## methylglyoxal synthase (mgsA), Haloferax volcanii

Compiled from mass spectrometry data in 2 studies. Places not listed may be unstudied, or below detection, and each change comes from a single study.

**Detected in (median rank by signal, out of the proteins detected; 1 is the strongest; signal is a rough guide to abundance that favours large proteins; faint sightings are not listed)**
  cultured cells [no. 440 of 2200 (1 study)]

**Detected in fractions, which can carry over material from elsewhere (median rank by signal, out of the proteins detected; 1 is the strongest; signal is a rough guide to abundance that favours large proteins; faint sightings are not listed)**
  cultured cells, soluble fraction [no. 170 of 2200 (1 study)]
  cultured cells, membranes [no. 400 of 2200 (1 study)]